## Drosophila melanogaster Trypsin eta (etaTry) [P42279]

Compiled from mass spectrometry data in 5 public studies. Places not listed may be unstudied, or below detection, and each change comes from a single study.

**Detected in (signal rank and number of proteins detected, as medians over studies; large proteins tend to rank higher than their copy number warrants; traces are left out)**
prepupa [#1200 of 6900 (1 study)]
midgut [#710 of 1400 (2 studies, 700 to 720)]
larva [#1800 of 5100 (2 studies, 1400 to 2200)]

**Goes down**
P. entomophila infection (6 h) vs uninfected — dissected guts of adult male Drosophila melanogaster — 3.2x (n=5)
P. entomophila infection (16 h) vs uninfected — dissected guts of adult male Drosophila melanogaster — 5.2x (n=5)
P. entomophila infection (16 h) vs uninfected — dissected guts of adult female Drosophila melanogaster — 6.1x (n=5)